Title: purine binding chemotaxis protein (cheW), Salmonella enterica

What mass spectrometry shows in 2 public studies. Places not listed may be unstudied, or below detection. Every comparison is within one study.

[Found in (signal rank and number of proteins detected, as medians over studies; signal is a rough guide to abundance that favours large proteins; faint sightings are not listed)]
- cultured cells — no. 510 of 1600 (2 studies, 370 to 650)

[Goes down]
- Salmonella enterica serovar Typhimurium SL1344 cultures grown in LB 0.3 M NaCl for 4 h; 1 mM indole vs mock: 1.5x (n=4)
- Salmonella enterica serovar Typhimurium SL1344 cultures grown in LB 0.3 M NaCl for 4 h; 1 mM 3-methylindole vs mock: 1.8x (n=4)
- Salmonella enterica serovar Typhimurium SL1344 cultures grown in LB 0.3 M NaCl for 4 h; 1 mM 6-methylindole vs mock: 1.9x (n=4)
- Salmonella enterica serovar Typhimurium SL1344 cultures grown in LB 0.3 M NaCl for 4 h; 0.25 mM 7-methylindole vs mock: 1.3x (n=4)
- Salmonella enterica serovar Typhimurium SL1344 cultures grown in LB 0.3 M NaCl for 4 h; 1 mM 7-methylindole vs mock: 2x (n=4)